Forkhead box protein I1 (FOXI1), Homo sapiens

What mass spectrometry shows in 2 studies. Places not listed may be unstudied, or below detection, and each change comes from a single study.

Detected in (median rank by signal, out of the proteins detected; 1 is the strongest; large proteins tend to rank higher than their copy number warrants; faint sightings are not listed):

- MDA-MB-468 cells — rank 6200 of 11000 (1 study)
- Huh7 cells — rank 6400 of 11000 (1 study)

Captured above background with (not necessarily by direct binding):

- streptavidin pull-downs from human 293T cells expressing TurboID; TurboID-FOXI1 pull-down vs TurboID alone: quantified only in FOXI1 bait (n=3)